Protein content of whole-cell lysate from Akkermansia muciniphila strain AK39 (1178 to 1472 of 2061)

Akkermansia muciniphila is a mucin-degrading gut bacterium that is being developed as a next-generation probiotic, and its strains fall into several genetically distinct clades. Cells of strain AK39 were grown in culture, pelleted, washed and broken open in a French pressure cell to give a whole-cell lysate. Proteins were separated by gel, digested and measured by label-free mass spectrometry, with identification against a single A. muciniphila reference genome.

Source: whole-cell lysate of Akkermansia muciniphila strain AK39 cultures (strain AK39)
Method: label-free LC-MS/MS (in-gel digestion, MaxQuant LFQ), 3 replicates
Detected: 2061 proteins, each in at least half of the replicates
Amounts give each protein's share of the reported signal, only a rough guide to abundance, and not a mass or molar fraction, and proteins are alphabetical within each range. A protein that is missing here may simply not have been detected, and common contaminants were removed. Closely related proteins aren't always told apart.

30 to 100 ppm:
Type III pantothenate kinase (coaX); Ribosomal protein uS12 methylthiotransferase RimO (rimO); Holliday junction branch migration complex subunit RuvB (ruvB); prephenate dehydratase (WP_012419071.1); discoidin domain-containing protein (WP_012419872.1); LysR family transcriptional regulator (WP_012419957.1); hypothetical protein (WP_012420228.1); Holliday junction resolvase RuvX (WP_012420231.1); SLC13 family permease (WP_012420527.1); type I 3-dehydroquinate dehydratase (WP_012420532.1); RIP metalloprotease RseP (WP_012420594.1); nicotinate-nucleotide--dimethylbenzimidazole phosphoribosyltransferase (WP_012420714.1); aldo/keto reductase (WP_012420807.1); YhcH/YjgK/YiaL family protein (WP_012420843.1); GNAT family N-acetyltransferase (WP_012420962.1); molecular chaperone HtpG (WP_012421027.1); DNA/RNA-binding protein (WP_012421062.1); chorismate synthase (WP_022196979.1); alpha/beta fold hydrolase (WP_022197457.1).
ADP-glyceromanno-heptose 6-epimerase (WP_022197784.1); prolipoprotein diacylglyceryl transferase (WP_022197930.1); pantetheine-phosphate adenylyltransferase (WP_022197972.1); glycoside hydrolase family 57 protein (WP_022198260.1); NUDIX domain-containing protein (WP_022198485.1); excinuclease ABC subunit UvrB (WP_022198714.1); ribonuclease H-like domain-containing protein (WP_022198735.1); hypothetical protein (WP_022198777.1); lysophospholipid acyltransferase family protein (WP_022198796.1); cysteine desulfurase (WP_022395948.1); endonuclease/exonuclease/phosphatase family protein (WP_022395972.1); TonB family protein (WP_022395974.1); hypothetical protein (WP_022396259.1); (E)-4-hydroxy-3-methylbut-2-enyl-diphosphate synthase (WP_022396268.1); aminoglycoside phosphotransferase family protein (WP_022396377.1); sugar O-acetyltransferase (WP_022396388.1); glycosyltransferase family 9 protein (WP_022396404.1); glycosyltransferase family 10 (WP_022396411.1); glycosyltransferase family 2 protein (WP_022396446.1).
ribosome small subunit-dependent GTPase A (WP_022396472.1); phosphoribosylformylglycinamidine cyclo-ligase (WP_022396488.1); pyruvate kinase (WP_022396515.1); hypothetical protein (WP_022396535.1); hemolysin family protein (WP_022396570.1); thioredoxin domain-containing protein (WP_022396573.1); tRNA (adenosine(37)-N6)-threonylcarbamoyltransferase complex dimerization subunit type 1 TsaB (WP_022396620.1); GspE/PulE family protein (WP_022396634.1); adenylyltransferase/cytidyltransferase family protein (WP_022396645.1); nickel pincer cofactor biosynthesis protein LarB (WP_022396648.1); ATP-dependent sacrificial sulfur transferase LarE (WP_022396649.1); hypothetical protein (WP_022396659.1); ribulose-phosphate 3-epimerase (WP_022396713.1); 6-phosphofructokinase (WP_022396731.1); L,D-transpeptidase family protein (WP_022396904.1); TolC family protein (WP_022396929.1); TIM barrel protein (WP_022396962.1); ABC transporter permease (WP_022396970.1); primosomal protein N (WP_022397044.1).
class I SAM-dependent rRNA methyltransferase (WP_022397119.1); formate C-acetyltransferase (WP_022397233.1); prepilin-type N-terminal cleavage/methylation domain-containing protein (WP_022397253.1); hypothetical protein (WP_022397296.1); MlaD family protein (WP_022397526.1); glycerol-3-phosphate responsive antiterminator (WP_022397601.1); tetraacyldisaccharide 4-kinase (WP_022397628.1); hypothetical protein (WP_022397630.1); 16S rRNA (cytidine(1402)-2-O)-methyltransferase (WP_022397658.1); undecaprenyldiphospho-muramoylpentapeptide beta-N-acetylglucosaminyltransferase (WP_022397714.1); LptF/LptG family permease (WP_022397772.1); hypothetical protein (WP_022397996.1); hypothetical protein (WP_022398013.1); HPr(Ser) kinase/phosphatase (WP_022398068.1); metallophosphoesterase family protein (WP_022398213.1); pEP motif anchor domain protein (WP_022398261.1); hypothetical protein (WP_022398274.1); phosphomethylpyrimidine synthase ThiC (WP_022398376.1); TIGR00282 family metallophosphoesterase (WP_031929972.1).
carbohydrate kinase (WP_031929976.1); tetratricopeptide repeat protein (WP_031930870.1); hypothetical protein (WP_031931491.1); hypothetical protein (WP_031931506.1); rhodanese-like domain-containing protein (WP_046434838.1); recombination mediator RecR (WP_046435433.1); hypothetical protein (WP_046436086.1); polysaccharide biosynthesis tyrosine autokinase (WP_046436999.1); thioredoxin family protein (WP_046437082.1); ferritin (WP_065529034.1); VWA domain-containing protein (WP_094139134.1); hypothetical protein (WP_094139648.1); M23 family metallopeptidase (WP_094140779.1); DUF1573 domain-containing protein (WP_094140850.1); Holliday junction branch migration protein RuvA (WP_102714792.1); ATP-binding cassette domain-containing protein (WP_102720999.1); mechanosensitive ion channel family protein (WP_102721015.1); DUF1573 domain-containing protein (WP_102721036.1); peptidylprolyl isomerase (WP_102721043.1).
ATP-binding cassette domain-containing protein (WP_102721045.1); hypothetical protein (WP_102721072.1); HD domain-containing protein (WP_102721107.1); 30S ribosome-binding factor RbfA (WP_102721122.1); 4Fe-4S binding protein (WP_102721125.1); sulfatase (WP_102721206.1); tRNA adenosine(34) deaminase TadA (WP_102721216.1); cadmium-translocating P-type ATPase (WP_102721218.1); hypothetical protein (WP_102721236.1); 16S rRNA (adenine(1518)-N(6)/adenine(1519)-N(6))-dimethyltransferase RsmA (WP_102721242.1); 4-(cytidine 5-diphospho)-2-C-methyl-D-erythritol kinase (WP_102721272.1); lipocalin family protein (WP_102721278.1); 4Fe-4S dicluster domain-containing protein (WP_102721286.1); phosphopyruvate hydratase (WP_102721326.1); type IIA DNA topoisomerase subunit B (WP_102721328.1); ubiquinone/menaquinone biosynthesis methyltransferase (WP_102721379.1); peptide chain release factor 1 (WP_102721382.1); NAD-dependent epimerase/dehydratase family protein (WP_102721401.1); CDP-diacylglycerol--glycerol-3-phosphate 3-phosphatidyltransferase (WP_102721416.1).
M15 family metallopeptidase (WP_102721443.1); hypothetical protein (WP_102721448.1); Clp protease ClpP (WP_102721459.1); GNAT family N-acetyltransferase (WP_102721467.1); excinuclease ABC subunit UvrA (WP_102721470.1); glycosyltransferase (WP_102721477.1); precorrin-8X methylmutase (WP_102721488.1); precorrin-2 C(20)-methyltransferase (WP_102721490.1); NADH-quinone oxidoreductase subunit C (WP_102721504.1); helix-turn-helix transcriptional regulator (WP_102721513.1); autotransporter domain-containing protein (WP_102721543.1); flotillin-like protein FloA (WP_102721569.1); hypothetical protein (WP_102721587.1); HAD hydrolase-like protein (WP_102721591.1); hypothetical protein (WP_102721605.1); 2,3-diphosphoglycerate-dependent phosphoglycerate mutase (WP_102721613.1); FAD-binding oxidoreductase (WP_102721675.1); protein phosphatase 2C domain-containing protein (WP_102721684.1); glycosyltransferase family 10 (WP_102721709.1).
ApaG domain (WP_102721718.1); sulfatase (WP_102721723.1); alpha amylase C-terminal domain-containing protein (WP_102721725.1); methyltransferase domain-containing protein (WP_102721731.1); hypothetical protein (WP_102721741.1); HAMP domain-containing histidine kinase (WP_102721742.1); lactate utilization protein (WP_102721756.1); hypothetical protein (WP_102721774.1); cobyric acid synthase (WP_102721809.1); ATP-binding protein (WP_102721865.1); hypothetical protein (WP_102721867.1); 1-deoxy-D-xylulose-5-phosphate synthase (WP_102721868.1); 3-5 exonuclease (WP_102721882.1); hypothetical protein (WP_102721885.1); autotransporter domain-containing protein (WP_102721905.1); hemolysin family protein (WP_102721911.1); tRNA pseudouridine(38-40) synthase TruA (WP_102721922.1); nicotinate (nicotinamide) nucleotide adenylyltransferase (WP_102721923.1); glutamate-1-semialdehyde 2,1-aminomutase (WP_102721943.1).
hypothetical protein (WP_102721945.1); tRNA (guanosine(46)-N7)-methyltransferase TrmB (WP_102721953.1); hypothetical protein (WP_102721991.1); ATP-binding cassette domain-containing protein (WP_102722012.1); extracellular solute-binding protein (WP_102722014.1); peptide deformylase (WP_102722023.1); DUF5110 domain-containing protein (WP_102722026.1); 3-phosphoshikimate 1-carboxyvinyltransferase (WP_102722051.1); hypothetical protein (WP_102722055.1); DNA adenine methylase (WP_102722062.1); tyrosine recombinase (WP_102722063.1); peptidase T (WP_102722094.1); UDP-N-acetylmuramoyl-tripeptide--D-alanyl-D-alanine ligase (WP_102722105.1); class I SAM-dependent methyltransferase (WP_102722148.1); thiamine-phosphate kinase (WP_102722168.1); SWIM zinc finger family protein (WP_102722191.1); tRNA (N6-isopentenyl adenosine(37)-C2)-methylthiotransferase MiaB (WP_102722197.1); heavy metal translocating P-type ATPase (WP_102722219.1); DNA repair protein RecN (WP_102722220.1).
hypothetical protein (WP_102722226.1); deoxyribonuclease IV (WP_102722266.1); DUF4065 domain-containing protein (WP_102722329.1); hypothetical protein (WP_102722335.1); alanine racemase (WP_102722358.1); MFS transporter (WP_102722421.1); hypothetical protein (WP_102722493.1); aminoacyl-tRNA hydrolase (WP_102722498.1); autotransporter outer membrane beta-barrel domain-containing protein (WP_102722537.1); family 10 glycosylhydrolase (WP_102722550.1); FAD-binding protein (WP_102722579.1); polysaccharide export protein (WP_102722610.1); hypothetical protein (WP_102722636.1); glycosyltransferase (WP_102722664.1); penicillin-binding transpeptidase domain-containing protein (WP_102722694.1); MBL fold metallo-hydrolase (WP_102722710.1); EF-hand domain-containing protein (WP_102722717.1); hypothetical protein (WP_102722722.1); phosphodiesterase YaeI (WP_102722754.1).
transglycosylase domain-containing protein (WP_102722792.1); tetratricopeptide repeat protein (WP_102722793.1); biopolymer transporter ExbD (WP_102722794.1); hypothetical protein (WP_102722802.1); alpha-amylase family glycosyl hydrolase (WP_102722807.1); DNA primase (WP_102722821.1); 30S ribosomal protein S12 methylthiotransferase RimO (WP_102722823.1); 50S ribosomal protein L11 methyltransferase (WP_102722827.1); hemolysin family protein (WP_102722846.1); endonuclease III (WP_102722851.1); AsnC family transcriptional regulator (WP_102722856.1); biotin--[acetyl-CoA-carboxylase] ligase (WP_102722866.1); glucose-1-phosphate thymidylyltransferase RfbA (WP_102722869.1); SagB/ThcOx family dehydrogenase (WP_102722909.1); putative manganese-dependent inorganic diphosphatase (WP_102722913.1); DUF4328 domain-containing protein (WP_102722920.1); hypothetical protein (WP_102722923.1); ATP-dependent chaperone ClpB (WP_102726475.1); autotransporter outer membrane beta-barrel domain-containing protein (WP_102726651.1).
shikimate dehydrogenase (WP_102728820.1); SDR family NAD(P)-dependent oxidoreductase (WP_102732330.1); BatD family protein (WP_102732438.1); C-GCAxxG-C-C family protein (WP_102732572.1); phosphopyruvate hydratase (WP_102733072.1); hypothetical protein (WP_102733088.1); LPS-assembly protein LptD (WP_102733116.1); DUF6067 family protein (WP_102733233.1); sulfatase (WP_102733476.1); hypothetical protein (WP_102733538.1); protein phosphatase 2C domain-containing protein (WP_102733731.1); portal protein (WP_102734018.1); sulfatase (WP_102734420.1); phosphodiesterase YaeI (WP_102734472.1); sel1 repeat family protein (WP_102734490.1); 4-hydroxy-3-methylbut-2-enyl diphosphate reductase (WP_102734547.1); DUF4982 domain-containing protein (WP_102734549.1); extracellular solute-binding protein (WP_102734596.1); single-stranded-DNA-specific exonuclease RecJ (WP_102734741.1).
ABC transporter permease (WP_102734794.1); UDP-3-O-(3-hydroxymyristoyl)glucosamine N-acyltransferase (WP_102734853.1); LysM peptidoglycan-binding domain-containing protein (WP_102734936.1); glycosyltransferase family 10 (WP_102734971.1); class I SAM-dependent RNA methyltransferase (WP_102747662.1); hypothetical protein (WP_102753026.1); hypothetical protein (WP_128153469.1); transglycosylase domain-containing protein (WP_128153562.1); glucose-1-phosphate thymidylyltransferase RfbA (WP_128153716.1); hypothetical protein (WP_128153744.1); transcription antitermination factor NusB (WP_128153746.1); hypothetical protein (WP_128153759.1); hypothetical protein (WP_128153825.1); hypothetical protein (WP_128153864.1); autotransporter-associated beta strand repeat-containing protein (WP_128157597.1); autotransporter-associated beta strand repeat-containing protein (WP_128157609.1); hypothetical protein (WP_146018156.1); hypothetical protein (WP_146018164.1); hypothetical protein (WP_146018169.1).
PDZ domain-containing protein (WP_146018208.1); tetratricopeptide repeat protein (WP_146018209.1); hypothetical protein (WP_146018222.1); PDZ domain-containing protein (WP_146018232.1); prephenate dehydrogenase/arogenate dehydrogenase family protein (WP_161994074.1); UDP-N-acetylmuramoyl-tripeptide--D-alanyl-D-alanine ligase (WP_161994109.1); GNAT family N-acetyltransferase (WP_161994172.1); DUF3313 domain-containing protein (WP_161994205.1); insulinase family protein (WP_162610392.1); tetratricopeptide repeat protein (WP_162610401.1); hypothetical protein (WP_180970912.1); glycoside hydrolase (WP_180970915.1); TIM barrel protein (WP_180970934.1); GYF domain-containing protein (WP_180970948.1); sodium:calcium symporter (WP_180970976.1); glycoside hydrolase N-terminal domain-containing protein (WP_180970984.1); dNTP triphosphohydrolase (WP_180971014.1); family 20 glycosylhydrolase (WP_180971024.1); prephenate dehydrogenase/arogenate dehydrogenase family protein (WP_180971080.1).
hypothetical protein (WP_180971097.1); rhomboid family intramembrane serine protease (WP_180971120.1); DNA polymerase III subunit delta (WP_180971122.1); sel1 repeat family protein (WP_180971129.1); metal ABC transporter substrate-binding protein (WP_180971530.1); sulfatase-like hydrolase/transferase (WP_180971767.1); SEL1-like repeat protein (WP_180971778.1); replication-associated recombination protein A (WP_180971780.1); glycosyl hydrolase family 18 protein (WP_180971794.1); PEP-CTERM sorting domain-containing protein (WP_180971810.1); N-acetylmuramoyl-L-alanine amidase (WP_180971818.1); 2-succinyl-5-enolpyruvyl-6-hydroxy-3-cyclohexene-1-carboxylic-acid synthase (WP_180971828.1); competence/damage-inducible protein A (WP_180971838.1); cysteine desulfurase (WP_180972886.1); hypothetical protein (WP_205575886.1); hypothetical protein (WP_205575888.1); ATP-binding protein (WP_205575904.1); mannose-1-phosphate guanylyltransferase (WP_205575935.1); chorismate synthase (WP_205575948.1).
holo-ACP synthase (WP_205597312.1); GNAT family N-acetyltransferase (WP_205597338.1); DJ-1/PfpI family protein (WP_205597356.1); metal ABC transporter ATP-binding protein (WP_218957705.1); lipid-A-disaccharide synthase (WP_232051424.1); L-aspartate oxidase (WP_238623590.1); sulfatase (WP_240454306.1); alpha-1,2-fucosyltransferase (WP_240454332.1); aldo/keto reductase (WP_240454373.1); Exodeoxyribonuclease 7 small subunit (xseB).